== Leishmania donovani LDBPK_353330 (60S ribosomal subunit protein L31, putative) ==

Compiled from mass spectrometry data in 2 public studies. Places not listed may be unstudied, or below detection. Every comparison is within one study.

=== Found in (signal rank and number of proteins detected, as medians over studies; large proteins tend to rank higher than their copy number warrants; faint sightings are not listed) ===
  cultured cells; rank 130 of 5800 (2 studies, 50 to 200)
  axenic amastigotes; rank 450 of 2500 (1 study)

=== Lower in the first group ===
  24 h putrescine starvation vs putrescine-supplemented 0 h, in Leishmania donovani ornithine decarboxylase deletion (del-odc) promastigotes: 1.5× (n=3)
  48 h putrescine starvation vs putrescine-supplemented 0 h, in Leishmania donovani ornithine decarboxylase deletion (del-odc) promastigotes: 2.5× (n=3)